== FAD1 – Flavin adenine dinucleotide synthase, Saccharomyces cerevisiae ==

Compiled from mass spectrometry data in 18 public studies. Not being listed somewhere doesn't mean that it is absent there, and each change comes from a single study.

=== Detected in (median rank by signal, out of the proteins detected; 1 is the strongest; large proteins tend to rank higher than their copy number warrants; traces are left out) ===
- cultured cells	rank 2500 of 3900 (16 studies, middle half 2200 to 2700)

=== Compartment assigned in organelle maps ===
- cytosol	yeast cells

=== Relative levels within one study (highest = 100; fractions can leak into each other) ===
- fractions of cultured cells: ER membranes, Rtn1 immunoisolation 100, whole 19, crude membranes 15, carbonate-washed membranes 15

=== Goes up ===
- wild-type Saccharomyces cerevisiae cells grown in SCD medium | tunicamycin (4 h) vs untreated | 1.7-fold (n=4)
- clarified lysate of Saccharomyces cerevisiae BY4742 cells from log-phase culture | desiccated and rehydrated soluble fraction vs total lysate | 1.8-fold (n=3)
- whole-cell homogenate of Saccharomyces cerevisiae (strain SSY122) cells grown in SCD medium | 8 mM DTT (2 h) vs untreated | 1.6-fold (n=3)